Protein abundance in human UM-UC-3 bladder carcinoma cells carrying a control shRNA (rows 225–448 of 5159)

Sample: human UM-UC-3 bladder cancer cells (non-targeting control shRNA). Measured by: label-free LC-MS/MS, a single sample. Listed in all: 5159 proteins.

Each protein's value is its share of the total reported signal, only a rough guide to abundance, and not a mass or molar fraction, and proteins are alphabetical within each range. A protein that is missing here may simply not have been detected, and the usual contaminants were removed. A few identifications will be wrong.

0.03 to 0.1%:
- AARS1
- ABCE1
- ACTN1
- ADH5
- ALDH18A1
- ALDH1A1
- ANP32A
- ANP32B
- AP2A2
- AP2B1
- ARCN1
- ARHGDIA
- ATIC
- ATP1A1
- ATP2A2
- ATP5F1C
- ATP5PO
- BANF1
- BZW1
- BZW2
- CACYBP
- CAD
- CALU
- CAND1
- CAPRIN1
- CAPZA2
- CAPZB
- CAV1
- CD44
- CHORDC1
- CKAP5
- CLIC4
- COPA
- COPB1
- COPB2
- CS
- CSDE1
- CTNNA1
- CTPS1
- DARS1
- DDB1
- DDX1
- DDX3X
- DEK
- DHX15
- DLAT
- DNAJA1
- DYNC1I2
- EEF1B2
- EFTUD2
- EIF2S1
- EIF2S2
- EIF2S3
- EIF3B
- EIF3C
- EIF3D
- EIF3E
- EIF3I
- EIF3L
- EIF4B
- EIF4G2
- ELAVL1
- ETF1
- FBL
- FEN1
- FKBP4
- FUBP1
- FUS
- FXR1
- G6PD
- GCN1
- GLO1
- GLUD1
- GOT2
- H1-5
- HADHA
- HARS1
- HNRNPAB
- HSPA1A
- HSPH1
- HYOU1
- IARS1
- ILF2
- IMMT
- IPO4
- IPO7
- IQGAP1
- KRT18
- LARP1
- LARS1
- LMNB2
- LRRC59
- MACF1
- MARS1
- MCM3
- MCM4
- MCM5
- MCM6
- MCM7
- MDH1
- MYL12B
- MYL6
- MYO1C
- NAA15
- NACA
- NAP1L1
- NARS1
- NASP
- NCAPD2
- NOP56
- OLA1
- PAFAH1B2
- PAICS
- PARK7
- PDCD6IP
- PDIA4
- PDIA6
- PFAS
- PGD
- PGM1
- PHGDH
- PLOD2
- PLS3
- PPP1CC
- PPP2R1A
- PRDX3
- PRKAR2A
- PRKCSH
- PRMT1
- PRMT5
- PRPF19
- PSMA1
- PSMA4
- PSMA5
- PSMA6
- PSMC1
- PSMC2
- PSMC5
- PSMC6
- PSMD11
- PSMD13
- PUF60
- RAB10
- RAB11B
- RAB7A
- RANGAP1
- RBBP7
- RBM14
- RHOA
- RIOK2
- RNH1
- RPL11
- RPL13A
- RPL14
- RPL18A
- RPL19
- RPL22
- RPL24
- RPL26
- RPL27A
- RPL30
- RPL31
- RPL34
- RPL35
- RPL35A
- RPL36
- RPL37A
- RPL9
- RPN2
- RPS17
- RPS27
- RPS5
- RPS8
- RRM1
- RTCB
- RTN4
- RUVBL1
- RUVBL2
- SAE1
- SARS1
- SDHA
- SET
- SF3B2
- SF3B3
- SHMT2
- SKIC3
- SLC25A3
- SMARCA5
- SMC1A
- SMC2
- SMC3
- SMS
- SND1
- SNRPD2
- SNRPD3
- SNRPN
- SOD1
- SRRT
- SRSF1
- SRSF10
- SRSF3
- SSB
- ST13
- STRAP
- SUB1
- SUPT16H
- TBCA
- TNPO1
- TOP2A
- TPM3
- TPR
- TUBB4B
- TUFM
- TXN
- TXNDC5
- TXNRD1
- UAP1
- UBA1
- UBA2
- UBE2V1
- USP14
- WDR1
- YARS1
- YWHAB